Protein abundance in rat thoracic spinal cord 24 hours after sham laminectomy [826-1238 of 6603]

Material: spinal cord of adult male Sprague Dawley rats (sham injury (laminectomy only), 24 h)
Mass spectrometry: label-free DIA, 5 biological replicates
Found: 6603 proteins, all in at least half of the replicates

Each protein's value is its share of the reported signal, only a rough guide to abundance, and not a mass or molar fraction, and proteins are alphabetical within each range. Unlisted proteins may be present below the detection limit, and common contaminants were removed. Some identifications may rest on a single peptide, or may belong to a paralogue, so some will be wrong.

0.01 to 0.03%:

| gene | protein |
| --- | --- |
| AABR07004112.1 | Matrin-3 |
| AABR07021465.2 | Elongation factor 1-alpha |
| Abcb9 | ABC-type oligopeptide transporter ABCB9 |
| Abhd12 | Lysophosphatidylserine lipase ABHD12 |
| Acad8 | Isobutyryl-CoA dehydrogenase, mitochondrial |
| Acads | Short-chain specific acyl-CoA dehydrogenase, mitochondrial |
| Acadvl | Very long-chain specific acyl-CoA dehydrogenase, mitochondrial |
| Acap2 | Arf-GAP with coiled-coil, ANK repeat and PH domain-containing protein 2 |
| Acot11 | Acyl-coenzyme A thioesterase 11 |
| Acox1 | Peroxisomal acyl-coenzyme A oxidase 1 |
| Acp1 | Low molecular weight phosphotyrosine protein phosphatase |
| Acsl3 | Fatty acid CoA ligase Acsl3 |
| Acss2 | Propionate--CoA ligase |
| Actr1b | Actin related protein 1B |
| Adam22 | ADAM metallopeptidase domain 22 |
| Add3 | Gamma-adducin |
| Agl | Glycogen debranching enzyme |
| Agpat4 | 1-acyl-sn-glycerol-3-phosphate acyltransferase delta |
| Ahnak2 | AHNAK nucleoprotein 2 |
| Ahsa1 | Activator of 90 kDa heat shock protein ATPase homolog 1 |
| Aifm1 | Apoptosis-inducing factor 1, mitochondrial |
| Aifm3 | Apoptosis-inducing factor 3 |
| Akr7a2 | Aflatoxin B1 aldehyde reductase member 2 |
| Alcam | CD166 antigen |
| Aldh1l1 | Cytosolic 10-formyltetrahydrofolate dehydrogenase |
| Aldh3a2 | Aldehyde dehydrogenase family 3 member A2 |
| Alg2 | Alpha-1,3/1,6-mannosyltransferase ALG2 |
| Anks1a | Ankyrin repeat and SAM domain-containing protein 1A |
| Antxr2 | Anthrax toxin receptor |
| Ap1m1 | AP-1 complex subunit mu-1 |
| Apeh | Acylamino-acid-releasing enzyme |
| Apoe | Apolipoprotein E |
| Apoo | MICOS complex subunit |
| Arfgef2 | Brefeldin A-inhibited guanine nucleotide-exchange protein 2 |
| Arl6ip1 | ADP-ribosylation factor like GTPase 6 interacting protein 1 |
| Arl6ip5 | PRA1 family protein 3 |
| Armcx3 | Armadillo repeat-containing X-linked protein 3 |
| Armt1 | Damage-control phosphatase ARMT1 |
| Arpc1a | Actin-related protein 2/3 complex subunit 1A |
| Arpc2 | Actin-related protein 2/3 complex subunit 2 |
| Arpc3 | Actin-related protein 2/3 complex subunit 3 |
| Arsa | Arylsulfatase A |
| Aspn | Asporin |
| Atic | Bifunctional purine biosynthesis protein ATIC |
| Atl1 | Atlastin-1 |
| Atp2b1 | Plasma membrane calcium-transporting ATPase 1 |
| Atp2b4 | Plasma membrane calcium-transporting ATPase 4 |
| Atp6v1c1 | V-type proton ATPase subunit C 1 |
| Atp8a1 | Phospholipid-transporting ATPase |
| Babam2 | BRISC and BRCA1-A complex member 2 |
| Bag5 | BAG family molecular chaperone regulator 5 |
| Bcam | Basal cell adhesion molecule |
| Bcap31 | B-cell receptor-associated protein |
| Blmh | Bleomycin hydrolase |
| Bpnt1 | 3'(2'),5'-bisphosphate nucleotidase 1 |
| Ca2 | Carbonic anhydrase 2 |
| Cab39 | Calcium binding protein 39 |
| Camk2a | Calcium/calmodulin-dependent protein kinase type II subunit alpha |
| Capns1 | Calpain small subunit 1 |
| Capza1 | F-actin-capping protein subunit alpha-1 |
| Cc2d1b | Coiled-coil and C2 domain-containing protein 1B |
| Ccdc22 | Coiled-coil domain-containing protein 22 |
| Ccsap | Centriole, cilia and spindle-associated protein |
| Ccz1 | CCZ1 homolog, vacuolar protein trafficking and biogenesis associated |
| Cd38 | ADP-ribosyl cyclase/cyclic ADP-ribose hydrolase 1 |
| Cdc16 | Cell division cycle 16 |
| Cdipt | CDP-diacylglycerol--inositol 3-phosphatidyltransferase |
| Cdk18 | Cyclin-dependent kinase 18 |
| Chm | Rab proteins geranylgeranyltransferase component A 1 |
| Cit | Citron rho-interacting kinase |
| Ckap5 | Cytoskeleton-associated protein 5 |
| Clasp2 | CLIP-associating protein 2 |
| Clcn3 | H(+)/Cl(-) exchange transporter 3 |
| Clic4 | Chloride intracellular channel protein 4 |
| Cndp2 | Cytosolic non-specific dipeptidase |
| Coasy | Bifunctional coenzyme A synthase |
| Comt | Catechol O-methyltransferase |
| Cops3 | COP9 signalosome complex subunit 3 |
| Cops6 | COP9 signalosome complex subunit 6 |
| Coro1c | Coronin |
| Coro7 | Coronin-7 |
| Cotl1 | Coactosin-like protein |
| Cst3 | Cystatin-C |
| Ctnna1 | Catenin alpha-1 |
| Ctnnd1 | Catenin delta 1 |
| Cyfip2 | Cytoplasmic FMR1-interacting protein |
| Cyrib | CYFIP related Rac1 interactor B |
| Dad1 | Dolichyl-diphosphooligosaccharide--protein glycosyltransferase subunit DAD1 |
| Dao | D-amino-acid oxidase |
| Dars1 | Aspartate--tRNA ligase, cytoplasmic |
| Dctn1 | Dynactin subunit 1 |
| Dctn5 | Dynactin subunit 5 |
| Ddah2 | Putative hydrolase DDAH2 |
| Ddost | Dolichyl-diphosphooligosaccharide--protein glycosyltransferase 48 kDa subunit |
| Ddx1 | ATP-dependent RNA helicase DDX1 |
| Ddx39b | Spliceosome RNA helicase Ddx39b |
| Ddx3y | RNA helicase |
| Decr1 | 2,4-dienoyl-CoA reductase [(3E)-enoyl-CoA-producing], mitochondrial |
| Dennd5a | DENN domain-containing protein 5A |
| Desi1 | Desumoylating isopeptidase 1 |
| Dlg4 | Disks large homolog 4 |
| Dnaja1 | DnaJ homolog subfamily A member 1 |
| Dnpep | Aspartyl aminopeptidase |
| Dock4 | Dedicator of cytokinesis protein 4 |
| Dock5 | Dedicator of cytokinesis 5 |
| Dpysl4 | Dihydropyrimidinase-related protein 4 |
| Dusp3 | Dual specificity protein phosphatase |
| Dync1i1 | Cytoplasmic dynein 1 intermediate chain 1 |
| Dynlrb1 | Dynein light chain roadblock-type 1 |
| Dzank1 | Double zinc ribbon and ankyrin repeat-containing protein 1 |
| Echdc1 | Ethylmalonyl-CoA decarboxylase |
| Echs1 | Enoyl-CoA hydratase, mitochondrial |
| Eci1 | Enoyl-CoA delta isomerase 1, mitochondrial |
| Ecpas | Proteasome adapter and scaffold protein ECM29 |
| Efhd2 | EF-hand domain-containing protein D2 |
| Ehd3 | EH domain-containing protein 3 |
| Ehd4 | EH-domain containing 4 |
| Eif3d | Eukaryotic translation initiation factor 3 subunit D |
| Eif3l | Eukaryotic translation initiation factor 3 subunit L |
| Eif4a1 | RNA helicase |
| Eif4e | Eukaryotic translation initiation factor 4E |
| Eloc | Elongin-C |
| Eml1 | Echinoderm microtubule-associated protein-like 1 |
| Enoph1 | Enolase-phosphatase E1 |
| ENSRNOG00000069260 | Cytosol aminopeptidase domain-containing protein |
| Epdr1 | Mammalian ependymin-related protein 1 |
| Eps8 | Epidermal growth factor receptor kinase substrate 8 |
| Ermn | Ermin |
| Erp29 | Endoplasmic reticulum resident protein 29 |
| Exoc2 | Exocyst complex component 2 |
| Fhl1 | Four and a half LIM domains protein 1 |
| Fis1 | Mitochondrial fission 1 protein |
| Fkbp2 | peptidylprolyl isomerase |
| Fkbp8 | Peptidyl-prolyl cis-trans isomerase FKBP8 |
| Flad1 | FAD synthase |
| Flnb | Filamin B |
| Fmnl2 | Formin-like 2 |
| Fmod | Fibromodulin |
| Folh1 | Glutamate carboxypeptidase 2 |
| Fryl | FRY like transcription coactivator |
| Fxyd7 | FXYD domain-containing ion transport regulator 7 |
| Fyn | Tyrosine-protein kinase Fyn |
| G6pdx | Glucose-6-phosphate 1-dehydrogenase |
| Gars1 | Glycine--tRNA ligase |
| Gart | Trifunctional purine biosynthetic protein adenosine-3 |
| Gda | Guanine deaminase |
| Gfod1 | Gfo/Idh/MocA-like oxidoreductase domain containing 1 |
| Gfus | GDP-L-fucose synthase |
| Git1 | ARF GTPase-activating protein GIT1 |
| Gnas | Guanine nucleotide-binding protein G(s) subunit alpha isoforms XLas |
| Gpd2 | Glycerol-3-phosphate dehydrogenase, mitochondrial |
| Gpr37l1 | G-protein coupled receptor 37-like 1 |
| Gpx3 | Glutathione peroxidase 3 |
| Gria2 | Glutamate receptor 2 |
| Gss | Glutathione synthetase |
| Gstk1 | Glutathione S-transferase kappa 1 |
| Gsto1 | Glutathione S-transferase omega-1 |
| Gstt3 | glutathione transferase |
| Hcn2 | Potassium/sodium hyperpolarization-activated cyclic nucleotide-gated channel 2 |
| Hdac11 | Histone deacetylase 11 |
| Hectd1 | E3 ubiquitin-protein ligase |
| Hint3 | Adenosine 5'-monophosphoramidase HINT3 |
| Hip1 | Huntingtin-interacting protein 1 |
| Hist2h3c2 | Histone H3 |
| Hmox2 | Heme oxygenase 2 |
| Hras | GTPase HRas |
| Hsdl1 | Inactive hydroxysteroid dehydrogenase-like protein 1 |
| Hspa13 | Heat shock 70 kDa protein 13 |
| Huwe1 | E3 ubiquitin-protein ligase HUWE1 |
| Idh1 | Isocitrate dehydrogenase [NADP] cytoplasmic |
| Il1rap | Interleukin-1 receptor accessory protein |
| Impa1 | Inositol monophosphatase 1 |
| Impact | Protein IMPACT |
| Irgq | Immunity-related GTPase Q |
| Itch | E3 ubiquitin-protein ligase |
| Itgb1 | Integrin beta-1 |
| Ivd | Isovaleryl-CoA dehydrogenase, mitochondrial |
| Katnal1 | Katanin p60 ATPase-containing subunit A-like 1 |
| Kbtbd2 | Kelch repeat and BTB domain containing 2 |
| Kcna1 | Potassium voltage-gated channel subfamily A member 1 |
| Kcna2 | Potassium voltage-gated channel subfamily A member 2 |
| Kcnab1 | Voltage-gated potassium channel subunit beta-1 |
| Kcnj10 | ATP-sensitive inward rectifier potassium channel 10 |
| Khdrbs1 | KH domain-containing, RNA-binding, signal transduction-associated protein 1 |
| Kif21a | Kinesin-like protein KIF21A |
| Klc1 | Kinesin light chain 1 |
| Klc2 | Kinesin light chain |
| Klhdc2 | Kelch domain-containing protein 2 |
| Klhl42 | Kelch-like protein 42 |
| Kpnb1 | Importin subunit beta-1 |
| Kras | GTPase KRas |
| Ktn1 | Kinectin 1 |
| Lama2 | Laminin subunit alpha-2 |
| Lamc1 | Laminin subunit gamma-1 |
| Lars1 | Leucine--tRNA ligase, cytoplasmic |
| Lgals1 | Galectin-1 |
| Lsm4 | U6 snRNA-associated Sm-like protein LSm4 |
| Lta4h | Leukotriene A-4 hydrolase |
| Maob | Amine oxidase [flavin-containing] B |
| Map2k1 | Dual specificity mitogen-activated protein kinase kinase 1 |
| Map2k4 | Dual specificity mitogen-activated protein kinase kinase 4 |
| Mapre3 | Microtubule-associated protein RP/EB family member 3 |
| Mark1 | Serine/threonine-protein kinase MARK1 |
| Matr3 | Matrin-3 |
| Mcts1 | Malignant T-cell-amplified sequence 1 |
| Mfap4 | Microfibril-associated glycoprotein 4 |
| Mgll | Monoglyceride lipase |
| Mgst3 | Glutathione S-transferase 3, mitochondrial |
| Micall1 | MICAL-like protein 1 |
| Micos13 | MICOS complex subunit MIC13 |
| Mpp2 | MAGUK p55 subfamily member 2 |
| Mrc2 | C-type mannose receptor 2 |
| Mrpl19 | Large ribosomal subunit protein bL19m |
| Mt-atp8 | ATP synthase F(0) complex subunit 8 |
| Mthfd1 | C-1-tetrahydrofolate synthase, cytoplasmic |
| Mthfd1l | Monofunctional C1-tetrahydrofolate synthase, mitochondrial |
| Mvd | Diphosphomevalonate decarboxylase |
| Mvk | Mevalonate kinase |
| Myadm | Myeloid-associated differentiation marker |
| Myh11 | Myosin-11 |
| Myh14 | Myosin heavy chain 14 |
| Myl6bl1 | Myosin light chain 6B like 1 |
| Myo18a | Unconventional myosin-XVIIIa |
| Myo6 | Unconventional myosin-VI |
| Naca | Nascent polypeptide associated complex subunit alpha |
| Nap1l4 | Nucleosome assembly protein 1-like 4 |
| Nat8l | N-acetylaspartate synthetase |
| Ncan | Neurocan core protein |
| Nck1 | Cytoplasmic protein |
| Nckap1 | Nck-associated protein 1 |
| Ndrg3 | Protein NDRG3 |
| Ndrg4 | Protein NDRG4 |
| Ndufa1 | NADH dehydrogenase [ubiquinone] 1 alpha subcomplex subunit 1 |
| Ndufa5 | NADH dehydrogenase [ubiquinone] 1 alpha subcomplex subunit 5 |
| Ndufab1 | Acyl carrier protein |
| Ndufb1 | NADH dehydrogenase [ubiquinone] 1 beta subcomplex subunit 1 |
| Ndufb7 | NADH dehydrogenase [ubiquinone] 1 beta subcomplex subunit 7 |
| Nedd8 | Ubiquitin-like protein NEDD8 |
| Nit2 | Omega-amidase NIT2 |
| Nnt | NAD(P) transhydrogenase, mitochondrial |
| Nono | Non-POU domain-containing octamer-binding protein |
| Nos1 | Nitric oxide synthase 1 |
| Nt5c3a | 5'-nucleotidase |
| Ola1 | Obg-like ATPase 1 |
| Opa1 | Dynamin-like GTPase OPA1, mitochondrial |
| Ostf1 | Osteoclast-stimulating factor 1 |
| Oxct1 | Succinyl-CoA:3-ketoacid coenzyme A transferase 1, mitochondrial |
| P11517 | Hemoglobin subunit beta-2 |
| P4hb | Protein disulfide-isomerase |
| Pa2g4 | Proliferation-associated protein 2G4 |
| Pabpc4 | Polyadenylate-binding protein |
| Paics | Bifunctional phosphoribosylaminoimidazole carboxylase/phosphoribosylaminoimidazole succinocarboxamide synthetase |
| Pak2 | Serine/threonine-protein kinase PAK 2 |
| Palm | Paralemmin-1 |
| Pals2 | MAGUK p55 subfamily member 2 |
| Pcyox1 | Prenylcysteine oxidase 1 |
| Pdcd6 | Programmed cell death protein 6 |
| Pdcd6ip | Programmed cell death 6-interacting protein |
| Pdia4 | Protein disulfide-isomerase A4 |
| Pfkl | ATP-dependent 6-phosphofructokinase, liver type |
| Pgd | 6-phosphogluconate dehydrogenase, decarboxylating |
| Pgm1 | Phosphoglucomutase-1 |
| Phlpp1 | PH domain leucine-rich repeat protein phosphatase 1 |
| Phyhipl | Phytanoyl-CoA hydroxylase-interacting protein-like |
| Pigt | Phosphatidylinositol glycan anchor biosynthesis, class T |
| Pin1 | Peptidyl-prolyl cis-trans isomerase |
| Pitpnb | Phosphatidylinositol transfer protein beta isoform |
| Pla2g6 | 85/88 kDa calcium-independent phospholipase A2 |
| Plaa | Phospholipase A-2-activating protein |
| Plcl2 | Phosphoinositide phospholipase C |
| Plekhb1 | Pleckstrin homology domain-containing family B member 1 |
| Plin4 | Perilipin 4 |
| Pllp | Plasmolipin |
| Plpbp | Pyridoxal phosphate homeostasis protein |
| Pls1 | Plastin 1 |
| Pls3 | Plastin-3 |
| Plxnb2 | Plexin-B2 |
| Pmp2 | Myelin P2 protein |
| Poglut1 | Protein O-glucosyltransferase 1 |
| Ppa1 | inorganic diphosphatase |
| Ppip5k2 | Inositol hexakisphosphate and diphosphoinositol-pentakisphosphate kinase |
| Ppp1ca | Serine/threonine-protein phosphatase PP1-alpha catalytic subunit |
| Ppp1cb | Serine/threonine-protein phosphatase PP1-beta catalytic subunit |
| Ppp1r7 | Protein phosphatase 1 regulatory subunit 7 |
| Praf2 | PRA1 family protein |
| Prkaca | cAMP-dependent protein kinase catalytic subunit alpha |
| Prkar1a | cAMP-dependent protein kinase type I-alpha regulatory subunit |
| Prkcb | Protein kinase C beta type |
| Prkcsh | Glucosidase 2 subunit beta |
| Prkg1 | cGMP-dependent protein kinase |
| Prl | Prolactin |
| Prpf19 | Pre-mRNA-processing factor 19 |
| Prpf8 | Pre-mRNA-processing-splicing factor 8 |
| Psd2 | Pleckstrin and Sec7 domain containing 2 |
| Psip1 | PC4 and SFRS1-interacting protein |
| Psma1 | Proteasome subunit alpha type-1 |
| Psma5 | Proteasome subunit alpha type-5 |
| Psma6 | Proteasome subunit alpha type-6 |
| Psma7 | Proteasome subunit alpha type-7 |
| Psma8 | Proteasome subunit alpha type |
| Psmc6 | 26S proteasome regulatory subunit 10B |
| Psmd13 | 26S proteasome non-ATPase regulatory subunit 13 |
| Ptgds | Prostaglandin-H2 D-isomerase |
| Ptpa | Serine/threonine-protein phosphatase 2A activator |
| Ptpn11 | Tyrosine-protein phosphatase non-receptor type 11 |
| Rab14 | Ras-related protein Rab-14 |
| Rab27b | Ras-related protein Rab-27B |
| Rab2b | small monomeric GTPase |
| Rabep2 | Rab GTPase-binding effector protein 2 |
| Rasgrf1 | Ras-specific guanine nucleotide-releasing factor 1 |
| Rgs7 | Regulator of G-protein signaling 7 |
| Rmnd1 | Required for meiotic nuclear division 1 homolog |
| Rnf141 | RING finger protein 141 |
| Rpl22 | Large ribosomal subunit protein eL22 |
| Rpl23a | Large ribosomal subunit protein uL23 |
| Rpl31 | Large ribosomal subunit protein eL31 |
| Rpl32 | Large ribosomal subunit protein eL32 |
| Rpl36 | Large ribosomal subunit protein eL36 |
| Rpl5 | Large ribosomal subunit protein uL18 |
| Rpl7 | Large ribosomal subunit protein uL30 |
| Rplp1 | Large ribosomal subunit protein P1 |
| Rpn1 | Dolichyl-diphosphooligosaccharide--protein glycosyltransferase subunit 1 |
| Rpn2 | Dolichyl-diphosphooligosaccharide--protein glycosyltransferase subunit 2 |
| Rps11 | Small ribosomal subunit protein uS17 |
| Rps14 | Small ribosomal subunit protein uS11 |
| Rps17 | Small ribosomal subunit protein eS17 |
| Rps18l3 | Small ribosomal subunit protein uS13 |
| Rps23 | Small ribosomal subunit protein uS12 |
| Rps25 | Small ribosomal subunit protein eS25 |
| Rps27l | Small ribosomal subunit protein eS27-like |
| Rps28 | Small ribosomal subunit protein eS28 |
| Rps3a | Small ribosomal subunit protein eS1 |
| Rps4x | Small ribosomal subunit protein eS4 |
| Rps5 | Small ribosomal subunit protein uS7 |
| Rps6ka1 | Ribosomal protein S6 kinase alpha-1 |
| Rps7 | Small ribosomal subunit protein eS7 |
| Rras | Ras-related protein R-Ras |
| Rtraf | RNA transcription, translation and transport factor protein |
| S100a10 | Protein S100-A10 |
| S100a16 | Protein S100-A16 |
| Samm50 | Sorting and assembly machinery component 50 homolog |
| Sars1 | Serine--tRNA ligase, cytoplasmic |
| Scamp5 | Secretory carrier-associated membrane protein 5 |
| Scrn1 | Secernin-1 |
| Sdhc | Succinate dehydrogenase cytochrome b560 subunit, mitochondrial |
| Sec31a | Protein transport protein Sec31A |
| Serpinh1 | Serpin H1 |
| Sgpl1 | Sphingosine-1-phosphate lyase 1 |
| Sh3glb2 | Endophilin-B2 |
| Sh3kbp1 | SH3 domain-containing kinase-binding protein 1 |
| Slc14a1 | Urea transporter 1 |
| Slc17a6 | Vesicular glutamate transporter 2 |
| Slc25a18 | Mitochondrial glutamate carrier 2 |
| Slc25a20 | Mitochondrial carnitine/acylcarnitine carrier protein |
| Slc25a25 | Mitochondrial adenyl nucleotide antiporter SLC25A25 |
| Slc27a1 | Long-chain fatty acid transport protein 1 |
| Slc2a3 | Solute carrier family 2, facilitated glucose transporter member 3 |
| Slc6a1 | Sodium- and chloride-dependent GABA transporter 1 |
| Snd1 | Staphylococcal nuclease domain-containing protein 1 |
| Sntb2 | Beta-2-syntrophin |
| Snx2 | Sorting nexin-2 |
| Sri | Sorcin |
| Srp54 | Signal recognition particle subunit SRP54 |
| Stk39 | STE20/SPS1-related proline-alanine-rich protein kinase |
| Strip1 | Striatin-interacting protein 1 |
| Strn | Striatin |
| Stxbp6 | Syntaxin binding protein 6 |
| Sv2c | Synaptic vesicle glycoprotein 2C |
| Svip | Small VCP/p97-interacting protein |
| Svop | Synaptic vesicle 2-related protein |
| Syne1 | Nesprin-1 |
| Syt1 | Synaptotagmin-1 |
| Tanc1 | Protein TANC1 |
| Tbc1d22b | TBC1 domain family, member 22B |
| Tbc1d9b | TBC1 domain family member 9B |
| Tfg | Trafficking from ER to golgi regulator |
| Tgm2 | Protein-glutamine gamma-glutamyltransferase 2 |
| Thop1 | Thimet oligopeptidase |
| Tmed10 | Transmembrane emp24 domain-containing protein 10 |
| Tmem186 | Transmembrane protein 186 |
| Tmod2 | Tropomodulin-2 |
| Tnpo1 | Transportin-1 |
| Tom1l2 | Target of myb1 like 2 membrane trafficking protein |
| Tomm22 | Mitochondrial import receptor subunit TOM22 homolog |
| Tomm70 | Mitochondrial import receptor subunit TOM70 |
| Tpd52 | Tumor protein D52 |
| Tpm4 | Tropomyosin alpha-4 chain |
| Tpmt | Thiopurine S-methyltransferase |
| Tpp2 | Tripeptidyl-peptidase 2 |
| Trap1 | Heat shock protein 75 kDa, mitochondrial |
| Trappc9 | Trafficking protein particle complex subunit 9 |
| Trim2 | Tripartite motif-containing protein 2 |
| Trim56 | E3 ubiquitin-protein ligase TRIM56 |
| Tubg1 | Tubulin gamma-1 chain |
| U2af2 | Splicing factor U2AF subunit |
| U2surp | U2 snRNP-associated SURP motif-containing protein |
| Uap1l1 | UDP-N-acetylhexosamine pyrophosphorylase-like protein 1 |
| Uba2 | SUMO-activating enzyme subunit 2 |
| Ube2d3 | Ubiquitin-conjugating enzyme E2 D3 |
| Ube2m | NEDD8-conjugating enzyme UBC12 |
| Umps | Uridine 5'-monophosphate synthase |
| Uso1 | General vesicular transport factor p115 |
| Usp7 | Ubiquitin carboxyl-terminal hydrolase 7 |
| Vamp3 | Vesicle-associated membrane protein 3 |
| Vapb | Vesicle-associated membrane protein-associated protein B |
| Vat1l | Vesicle amine transport 1-like |
| Vps13d | Vacuolar protein sorting 13 homolog D |
| Vps41 | Vacuolar protein sorting-associated protein 41 homolog |
| Vps50 | Syndetin |
| Vta1 | Vacuolar protein sorting-associated protein VTA1 homolog |
| Vwa5a | von Willebrand factor A domain-containing protein 5A |
| Ythdc2 | 3'-5' RNA helicase YTHDC2 |
| Zer1 | Protein zer-1 homolog |